== Caenorhabditis elegans spp-3 (Saposin B-type domain-containing protein) ==

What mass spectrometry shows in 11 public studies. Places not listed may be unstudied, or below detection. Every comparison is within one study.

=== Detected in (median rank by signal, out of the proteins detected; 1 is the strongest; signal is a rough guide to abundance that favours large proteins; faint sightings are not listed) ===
whole body — no. 1400 of 5100 (4 studies, 460 to 2700)
whole animal — no. 1500 of 4300 (3 studies, 810 to 3600)
whole organism — no. 1400 of 3500 (3 studies, 1000 to 2100)
L4 larva — no. 1100 of 1700 (1 study)

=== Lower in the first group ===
whole Caenorhabditis elegans worms; ufd-3 mutant vs wild type: 1.8-fold (n=3)
whole adult Caenorhabditis elegans worms fed E. coli HT115; ncl-1 RNAi vs control RNAi at adult day 2: 1.7-fold (n=5)
whole adult Caenorhabditis elegans worms fed E. coli HT115; ncl-1 RNAi vs control RNAi at adult day 12: 1.7-fold (n=5)
whole adult Caenorhabditis elegans worms fed E. coli HT115; adult day 12 vs adult day 2, both control RNAi: 2.1-fold (n=5)